Metabolic enzymes in c-Myc-transformed versus hTERT/SV40-immortalized human TIG-3 fibroblasts (panel A)

TIG-3 fibroblasts that had been immortalized with hTERT and SV40 large and small T antigens were further transformed by overexpressing c-Myc. They were compared with the immortalized parent line by targeted MRM of metabolic enzymes against heavy-labelled recombinant protein standards. c-Myc is a transcription factor that promotes cell growth, ribosome biogenesis and many metabolic genes.

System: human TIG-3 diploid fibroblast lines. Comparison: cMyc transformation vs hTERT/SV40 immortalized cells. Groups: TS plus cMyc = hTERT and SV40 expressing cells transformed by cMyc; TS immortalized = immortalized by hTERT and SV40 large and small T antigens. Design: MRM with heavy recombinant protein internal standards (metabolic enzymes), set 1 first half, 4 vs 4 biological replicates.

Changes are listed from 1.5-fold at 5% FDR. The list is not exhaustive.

Of 29 proteins tested, 5 were higher and 4 lower in “TS plus cMyc” than in “TS immortalized”.

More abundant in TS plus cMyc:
PCCA (Propionyl-CoA carboxylase alpha chain, mitochondrial) [P05165]: 9.2-fold, 4/4 agree; COQ6 (Ubiquinone biosynthesis monooxygenase COQ6, mitochondrial) [Q9Y2Z9]: 3.4-fold, 4/4 agree; MTFMT (Methionyl-tRNA formyltransferase, mitochondrial) [Q96DP5]: 1.8-fold, 4/4 agree; AK2 (Adenylate kinase 2, mitochondrial) [P54819]: 1.7-fold, 4/4 agree; MTHFD1L (Monofunctional C1-tetrahydrofolate synthase, mitochondrial) [Q6UB35]: 1.7-fold, 4/4 agree.

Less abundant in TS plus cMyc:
GBE1 (1,4-alpha-glucan-branching enzyme) [Q04446]: 2.2-fold, 4/4 agree; ACOT7 (Cytosolic acyl coenzyme A thioester hydrolase) [O00154]: 1.8-fold, 4/4 agree; GAPDH (Glyceraldehyde-3-phosphate dehydrogenase) [P04406]: 1.7-fold, 4/4 agree; ACAA1 (3-ketoacyl-CoA thiolase, peroxisomal) [P09110]: 1.6-fold, 4/4 agree.

All five enzymes that increase are mitochondrial. They include PCCA, the coenzyme Q enzyme COQ6 and MTHFD1L of mitochondrial one-carbon metabolism. GAPDH is lower in the Myc cells, although Myc is usually associated with higher glycolysis.